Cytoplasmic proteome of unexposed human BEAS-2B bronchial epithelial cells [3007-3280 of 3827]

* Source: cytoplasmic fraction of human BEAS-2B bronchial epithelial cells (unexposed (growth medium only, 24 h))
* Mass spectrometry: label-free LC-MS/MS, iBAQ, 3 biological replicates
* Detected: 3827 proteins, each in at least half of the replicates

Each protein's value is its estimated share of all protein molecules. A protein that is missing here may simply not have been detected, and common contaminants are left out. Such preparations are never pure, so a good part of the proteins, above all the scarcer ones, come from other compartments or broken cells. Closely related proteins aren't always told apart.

gene name,protein,abundance (ppm),detected in
FAS,Tumor necrosis factor receptor superfamily member 6,8.5,3/3
PIH1D1,PIH1 domain-containing protein 1,8.5,2/3
ATAD3B,ATPase family AAA domain-containing protein 3B,8.5,3/3
CYP1B1,Cytochrome P450 1B1,8.5,3/3
TFB1M,"Dimethyladenosine transferase 1, mitochondrial",8.4,3/3
PKP3,Plakophilin-3,8.4,3/3
PIPSL,Putative PIP5K1A and PSMD4-like protein,8.4,3/3
AJUBA,LIM domain-containing protein ajuba,8.4,3/3
PARN,Poly(A)-specific ribonuclease PARN,8.4,3/3
SELENOS,Selenoprotein S,8.3,2/3
MRPS24,Small ribosomal subunit protein uS3m,8.3,3/3
GOLGA4,Golgin subfamily A member 4,8.3,3/3
SIRT2,NAD-dependent protein deacetylase sirtuin-2,8.3,3/3
DDX47,Probable ATP-dependent RNA helicase DDX47,8.3,3/3
WDR13,WD repeat-containing protein 13,8.3,3/3
ATP2C1,Calcium-transporting ATPase type 2C member 1,8.3,3/3
SELENON,Selenoprotein N,8.2,3/3
GLUL,Glutamine synthetase,8.2,2/3
TACSTD2,Tumor-associated calcium signal transducer 2,8.2,2/3
NRP1,Neuropilin-1,8.2,3/3
TMEM51,Transmembrane protein 51,8.2,3/3
NECAP2,Adaptin ear-binding coat-associated protein 2,8.2,2/3
TRADD,Tumor necrosis factor receptor type 1-associated DEATH domain protein,8.2,3/3
JUP,Junction plakoglobin,8.2,3/3
STK38,Serine/threonine-protein kinase 38,8.2,2/3
ECD,Protein ecdysoneless homolog,8.2,3/3
TGOLN2,Trans-Golgi network integral membrane protein 2,8.1,3/3
MPST,3-mercaptopyruvate sulfurtransferase,8.1,2/3
HAUS4,HAUS augmin-like complex subunit 4,8.1,3/3
RDH13,Retinol dehydrogenase 13,8.1,3/3
MID1,E3 ubiquitin-protein ligase Midline-1,8.1,3/3
POLR2A,DNA-directed RNA polymerase II subunit RPB1,8,3/3
RASA1,Ras GTPase-activating protein 1,8,3/3
VPS37B,Vacuolar protein sorting-associated protein 37B,8,2/3
SLC25A35,Solute carrier family 25 member 35,8,2/3
PAK4,Serine/threonine-protein kinase PAK 4,8,3/3
CSNK1G3/CSNK1G2,Casein kinase I isoform gamma-3,8,3/3
CUSTOS,Protein CUSTOS,8,2/3
ARMC9,LisH domain-containing protein ARMC9,8,3/3
NAA25,"N-alpha-acetyltransferase 25, NatB auxiliary subunit",8,3/3
TGFB1,Transforming growth factor beta-1 proprotein,8,2/3
NAA30,N-alpha-acetyltransferase 30,8,3/3
ASCC2,Activating signal cointegrator 1 complex subunit 2,7.9,3/3
POLR3C,DNA-directed RNA polymerase III subunit RPC3,7.9,3/3
YAP1,Transcriptional coactivator YAP1,7.9,3/3
NT5C3A,Cytosolic 5'-nucleotidase 3A,7.9,3/3
SCYL2,SCY1-like protein 2,7.9,3/3
PXMP4,Peroxisomal membrane protein 4,7.9,3/3
AMFR,E3 ubiquitin-protein ligase AMFR,7.8,2/3
PLPP1,Phospholipid phosphatase 1,7.8,2/3
PSPH,Phosphoserine phosphatase,7.7,2/3
CDKN2AIPNL,CDKN2AIP N-terminal-like protein,7.7,2/3
CEP43,Centrosomal protein 43,7.7,2/3
ERBIN,Erbin,7.7,3/3
SHOC2,Leucine-rich repeat protein SHOC-2,7.7,3/3
PRORP,Mitochondrial ribonuclease P catalytic subunit,7.7,3/3
BCAP29,B-cell receptor-associated protein 29,7.7,3/3
CHMP1B,Charged multivesicular body protein 1b,7.7,3/3
ENOSF1,Mitochondrial enolase superfamily member 1,7.7,2/3
TAF7,Transcription initiation factor TFIID subunit 7,7.7,3/3
MTHFS,5-formyltetrahydrofolate cyclo-ligase,7.7,2/3
NUP88,Nuclear pore complex protein Nup88,7.7,3/3
CORO2A,Coronin-2A,7.7,2/3
TRIP4,Activating signal cointegrator 1,7.6,2/3
PKP2,Plakophilin-2,7.6,3/3
LIMA1,LIM domain and actin-binding protein 1,7.6,3/3
MKRN2,E3 ubiquitin-protein ligase makorin-2,7.6,3/3
MCAT,"Malonyl-CoA-acyl carrier protein transacylase, mitochondrial",7.6,3/3
RBL2,Retinoblastoma-like protein 2,7.6,2/3
COG8,Conserved oligomeric Golgi complex subunit 8,7.6,3/3
PRKD1,Serine/threonine-protein kinase D1,7.6,3/3
LANCL2,LanC-like protein 2,7.6,2/3
DIP2B,Disco-interacting protein 2 homolog B,7.6,3/3
GGA1,ADP-ribosylation factor-binding protein GGA1,7.6,2/3
AGPAT3,1-acyl-sn-glycerol-3-phosphate acyltransferase gamma,7.6,2/3
MPRIP,Myosin phosphatase Rho-interacting protein,7.6,3/3
TRIM26,Tripartite motif-containing protein 26,7.6,3/3
C11orf68,UPF0696 protein C11orf68,7.6,2/3
WDR6,tRNA (34-2'-O)-methyltransferase regulator WDR6,7.6,3/3
FAM91A1,Protein FAM91A1,7.6,3/3
FECH,"Ferrochelatase, mitochondrial",7.5,2/3
RBM10,RNA-binding protein 10,7.5,3/3
CFAP298,Cilia- and flagella-associated protein 298,7.5,2/3
SLX9,Ribosome biogenesis protein SLX9 homolog,7.5,2/3
NME7,Nucleoside diphosphate kinase homolog 7,7.5,2/3
ARAF,Serine/threonine-protein kinase A-Raf,7.5,3/3
TGFB1I1,Transforming growth factor beta-1-induced transcript 1 protein,7.5,3/3
IDH3G,"Isocitrate dehydrogenase [NAD] subunit gamma, mitochondrial",7.5,3/3
SLC41A3,Solute carrier family 41 member 3,7.5,3/3
RABEP2,Rab GTPase-binding effector protein 2,7.5,3/3
IRGQ,Immunity-related GTPase family Q protein,7.4,3/3
LRSAM1,E3 ubiquitin-protein ligase LRSAM1,7.4,3/3
USP47,Ubiquitin carboxyl-terminal hydrolase 47,7.4,3/3
NUP205,Nuclear pore complex protein Nup205,7.4,3/3
TBPL1,TATA box-binding protein-like 1,7.4,2/3
AKR1C1,Aldo-keto reductase family 1 member C1,7.4,2/3
CDC16,Cell division cycle protein 16 homolog,7.4,3/3
RAD51C,DNA repair protein RAD51 homolog 3,7.4,2/3
SHPK,Sedoheptulokinase,7.3,3/3
AKAP1,"A-kinase anchor protein 1, mitochondrial",7.3,3/3
VAV2,Guanine nucleotide exchange factor VAV2,7.3,3/3
OGFRL1,Opioid growth factor receptor-like protein 1,7.3,3/3
TBC1D5,TBC1 domain family member 5,7.3,3/3
FLNC,Filamin-C,7.3,2/3
NIFK,MKI67 FHA domain-interacting nucleolar phosphoprotein,7.3,2/3
PTPMT1,Phosphatidylglycerophosphatase and protein-tyrosine phosphatase 1,7.3,2/3
GOPC,Golgi-associated PDZ and coiled-coil motif-containing protein,7.3,3/3
APLP2,Amyloid beta precursor like protein 2,7.3,3/3
SBNO1,Protein strawberry notch homolog 1,7.3,3/3
NUP107,Nuclear pore complex protein Nup107,7.2,3/3
ACBD5,Acyl-CoA-binding domain-containing protein 5,7.2,3/3
STX10,Syntaxin-10,7.2,2/3
NMT2,Glycylpeptide N-tetradecanoyltransferase 2,7.2,3/3
SLC12A9,Solute carrier family 12 member 9,7.2,3/3
TIMM21,Mitochondrial import inner membrane translocase subunit Tim21,7.1,2/3
USP7,Ubiquitin carboxyl-terminal hydrolase 7,7.1,3/3
FRMD8,FERM domain-containing protein 8,7.1,3/3
NUP133,Nuclear pore complex protein Nup133,7.1,3/3
CIP2A,Protein CIP2A,7.1,2/3
KYAT1,Kynurenine--oxoglutarate transaminase 1,7,2/3
IQGAP3,Ras GTPase-activating-like protein IQGAP3,7,3/3
CMTR1,Cap-specific mRNA (nucleoside-2'-O-)-methyltransferase 1,7,3/3
SARS2,"Serine--tRNA ligase, mitochondrial",7,3/3
MORF4L1,Mortality factor 4-like protein 1,7,2/3
EDC3,Enhancer of mRNA-decapping protein 3,7,2/3
MTOR,Serine/threonine-protein kinase mTOR,7,3/3
LEMD2,LEM domain-containing protein 2,7,3/3
EXOC1,Exocyst complex component 1,7,3/3
EDIL3,EGF-like repeat and discoidin I-like domain-containing protein 3,6.9,2/3
NUB1,NEDD8 ultimate buster 1,6.9,3/3
QTRT2,Queuine tRNA-ribosyltransferase accessory subunit 2,6.9,3/3
PCDHA10,Protocadherin alpha-10,6.9,2/3
LRP10,Low-density lipoprotein receptor-related protein 10,6.9,3/3
FN1,Fibronectin,6.9,3/3
TIMM29,Mitochondrial import inner membrane translocase subunit Tim29,6.9,2/3
ARHGEF10,Rho guanine nucleotide exchange factor 10,6.8,3/3
RAVER1,Ribonucleoprotein PTB-binding 1,6.8,3/3
IFIT1,Antiviral innate immune response effector IFIT1,6.8,2/3
SCLY,Selenocysteine lyase,6.8,3/3
IBA57,"Iron-sulfur cluster assembly factor IBA57, mitochondrial",6.8,2/3
DNAAF10,Dynein axonemal assembly factor 10,6.8,3/3
ARHGAP29,Rho GTPase-activating protein 29,6.8,3/3
APP,Amyloid-beta precursor protein,6.8,3/3
VPS11,Vacuolar protein sorting-associated protein 11 homolog,6.8,3/3
EFEMP1,EGF-containing fibulin-like extracellular matrix protein 1,6.8,3/3
BCL2L13,Bcl-2-like protein 13,6.8,3/3
USP4,Ubiquitin carboxyl-terminal hydrolase 4,6.8,3/3
ELP6,Elongator complex protein 6,6.8,2/3
MTSS2,Protein MTSS 2,6.7,3/3
GNE,Bifunctional UDP-N-acetylglucosamine 2-epimerase/N-acetylmannosamine kinase,6.7,3/3
RNF20,E3 ubiquitin-protein ligase BRE1A,6.7,3/3
ACAP2,"Arf-GAP with coiled-coil, ANK repeat and PH domain-containing protein 2",6.7,2/3
AFF1,AF4/FMR2 family member 1,6.7,3/3
FANCD2,Fanconi anemia group D2 protein,6.7,3/3
NOLC1,Nucleolar and coiled-body phosphoprotein 1,6.7,3/3
TRA2A,Transformer-2 protein homolog alpha,6.7,2/3
OS9,Protein OS-9,6.7,2/3
SRPK2,SRSF protein kinase 2,6.7,3/3
ADAM9,Disintegrin and metalloproteinase domain-containing protein 9,6.7,3/3
DDX3Y,ATP-dependent RNA helicase DDX3Y,6.7,2/3
IKBKB,Inhibitor of nuclear factor kappa-B kinase subunit beta,6.7,3/3
MICU1,"Calcium uptake protein 1, mitochondrial",6.7,2/3
UBAC1,Ubiquitin-associated domain-containing protein 1,6.6,3/3
TBC1D23,TBC1 domain family member 23,6.6,3/3
RFX5,DNA-binding protein RFX5,6.6,3/3
SLC1A3,Excitatory amino acid transporter 1,6.6,3/3
MTIF2,"Translation initiation factor IF-2, mitochondrial",6.6,3/3
UEVLD,Ubiquitin-conjugating enzyme E2 variant 3,6.6,3/3
FNDC3B,Fibronectin type III domain-containing protein 3B,6.6,3/3
MGAT2,"Alpha-1,6-mannosyl-glycoprotein 2-beta-N-acetylglucosaminyltransferase",6.6,3/3
GPR107,Protein GPR107,6.6,3/3
RFT1,Man(5)GlcNAc(2)-PP-dolichol translocation protein RFT1,6.6,3/3
TCAF1,TRPM8 channel-associated factor 1,6.5,3/3
NLE1,Notchless protein homolog 1,6.5,3/3
VPS53,Vacuolar protein sorting-associated protein 53 homolog,6.5,3/3
ZFYVE19,Abscission/NoCut checkpoint regulator,6.5,3/3
MRPL17,Large ribosomal subunit protein bL17m,6.5,2/3
CELF1,CUGBP Elav-like family member 1,6.5,2/3
METTL13,eEF1A lysine and N-terminal methyltransferase,6.5,3/3
SLC9A6,Sodium/hydrogen exchanger 6,6.5,2/3
AMDHD2,N-acetylglucosamine-6-phosphate deacetylase,6.5,2/3
ZNF598,E3 ubiquitin-protein ligase ZNF598,6.4,3/3
PDCD2L,Programmed cell death protein 2-like,6.4,2/3
PHLDB1,Pleckstrin homology-like domain family B member 1,6.4,3/3
CYP20A1,Cytochrome P450 20A1,6.4,3/3
PARP10,Protein mono-ADP-ribosyltransferase PARP10,6.4,3/3
SLAIN2,SLAIN motif-containing protein 2,6.4,3/3
ATF6B,Cyclic AMP-dependent transcription factor ATF-6 beta,6.4,2/3
SH3BP1/BARGIN,SH3 domain-binding protein 1,6.3,3/3
DTL,Denticleless protein homolog,6.3,3/3
RBM17,Splicing factor 45,6.3,2/3
CEP55,Centrosomal protein of 55 kDa,6.3,2/3
OSBPL3,Oxysterol-binding protein-related protein 3,6.3,3/3
PDP1,"[Pyruvate dehydrogenase [acetyl-transferring]]-phosphatase 1, mitochondrial",6.3,2/3
CWF19L2,CWF19-like protein 2,6.3,2/3
DDX49,Probable ATP-dependent RNA helicase DDX49,6.3,3/3
VPS33B,Vacuolar protein sorting-associated protein 33B,6.3,3/3
VPS51,Vacuolar protein sorting-associated protein 51 homolog,6.3,3/3
TOE1,Target of EGR1 protein 1,6.3,3/3
HAX1,HCLS1-associated protein X-1,6.3,2/3
SAMD4B,Protein Smaug homolog 2,6.3,3/3
PPFIBP1,Liprin-beta-1,6.2,3/3
ANTXR1,Anthrax toxin receptor 1,6.2,3/3
CKAP2,Cytoskeleton-associated protein 2,6.2,3/3
ATP6V0A2,V-type proton ATPase 116 kDa subunit a 2,6.2,2/3
CDC25C,M-phase inducer phosphatase 3,6.2,3/3
EFNB1,Ephrin-B1,6.2,2/3
PPFIA1,Liprin-alpha-1,6.2,3/3
CRYZL1,Quinone oxidoreductase-like protein 1,6.2,3/3
AMOTL2,Angiomotin-like protein 2,6.2,3/3
LPIN1,Phosphatidate phosphatase LPIN1,6.1,3/3
TMEM63B,Mechanosensitive cation channel TMEM63B,6.1,3/3
RAB43,Ras-related protein Rab-43,6.1,3/3
PPWD1,Peptidylprolyl isomerase domain and WD repeat-containing protein 1,6.1,3/3
RIOK1,Serine/threonine-protein kinase RIO1,6.1,2/3
COG3,Conserved oligomeric Golgi complex subunit 3,6.1,3/3
Q6ZSR9,Uncharacterized protein FLJ45252,6.1,2/3
FOXRED1,FAD-dependent oxidoreductase domain-containing protein 1,6.1,2/3
EXOG,"Nuclease EXOG, mitochondrial",6.1,2/3
NUSAP1,Nucleolar and spindle-associated protein 1,6.1,2/3
CDKAL1,Threonylcarbamoyladenosine tRNA methylthiotransferase,6.1,3/3
NAA35,"N-alpha-acetyltransferase 35, NatC auxiliary subunit",6,3/3
CEP41,Centrosomal protein of 41 kDa,6,3/3
SP100,Nuclear autoantigen Sp-100,6,3/3
TMEM147,BOS complex subunit TMEM147,6,2/3
HEATR6,HEAT repeat-containing protein 6,6,3/3
RHOF,Rho-related GTP-binding protein RhoF,6,2/3
KIF1B,Kinesin-like protein KIF1B,5.9,3/3
KANK2,KN motif and ankyrin repeat domain-containing protein 2,5.9,3/3
LPAR1,Lysophosphatidic acid receptor 1,5.9,2/3
STK3,Serine/threonine-protein kinase 3,5.9,3/3
SDAD1,Protein SDA1 homolog,5.9,3/3
MAN2B1,Lysosomal alpha-mannosidase,5.9,3/3
CTDP1,RNA polymerase II subunit A C-terminal domain phosphatase,5.9,3/3
CDC20,Cell division cycle protein 20 homolog,5.9,3/3
DHX16,Pre-mRNA-splicing factor ATP-dependent RNA helicase DHX16,5.9,3/3
SUOX,"Sulfite oxidase, mitochondrial",5.9,3/3
REPS1,RalBP1-associated Eps domain-containing protein 1,5.9,3/3
USP24,Ubiquitin carboxyl-terminal hydrolase 24,5.9,3/3
ADNP,Activity-dependent neuroprotector homeobox protein,5.8,2/3
EXOC5,Exocyst complex component 5,5.8,3/3
CNOT10,CCR4-NOT transcription complex subunit 10,5.8,2/3
EPS8,Epidermal growth factor receptor kinase substrate 8,5.8,2/3
IMPACT,Protein IMPACT,5.8,2/3
ZNG1A/ZNG1B/ZNG1E/…,Zinc-regulated GTPase metalloprotein activator 1A,5.8,2/3
PML,Protein PML,5.8,3/3
POP1,Ribonucleases P/MRP protein subunit POP1,5.8,3/3
STX16,Syntaxin-16,5.7,3/3
CNPY4,Protein canopy homolog 4,5.7,3/3
NUDT12,NAD-capped RNA hydrolase NUDT12,5.7,3/3
GATB,"Glutamyl-tRNA(Gln) amidotransferase subunit B, mitochondrial",5.7,3/3
RHOBTB3,Rho-related BTB domain-containing protein 3,5.7,3/3
TTPAL,Alpha-tocopherol transfer protein-like,5.7,2/3
VPS18,Vacuolar protein sorting-associated protein 18 homolog,5.7,3/3
EXD2,Exonuclease 3'-5' domain-containing protein 2,5.7,3/3
PRKCA,Protein kinase C alpha type,5.7,3/3
ABI2,Abl interactor 2,5.7,2/3
RINT1,RAD50-interacting protein 1,5.7,2/3
NCKIPSD,NCK-interacting protein with SH3 domain,5.7,3/3
BIRC6,Dual E2 ubiquitin-conjugating enzyme/E3 ubiquitin-protein ligase BIRC6,5.6,3/3
SEC24D,Protein transport protein Sec24D,5.6,3/3
EXOSC10,Exosome complex component 10,5.6,3/3
FAM83D,Protein FAM83D,5.6,3/3
BAIAP2L1,BAR/IMD domain-containing adapter protein 2-like 1,5.6,3/3
IK,Protein Red,5.6,2/3
KDM5B,Lysine-specific demethylase 5B,5.6,3/3
HMGCR,3-hydroxy-3-methylglutaryl-coenzyme A reductase,5.6,2/3
ACOX3,Peroxisomal acyl-coenzyme A oxidase 3,5.6,3/3
BCKDHA,"2-oxoisovalerate dehydrogenase subunit alpha, mitochondrial",5.6,2/3
ZNF81,Zinc finger protein 81,5.6,2/3
AMZ2,Archaemetzincin-2,5.6,2/3
DAGLB,Diacylglycerol lipase-beta,5.5,3/3
TCF25,Ribosome quality control complex subunit TCF25,5.5,3/3
MEAK7,MTOR-associated protein MEAK7,5.5,2/3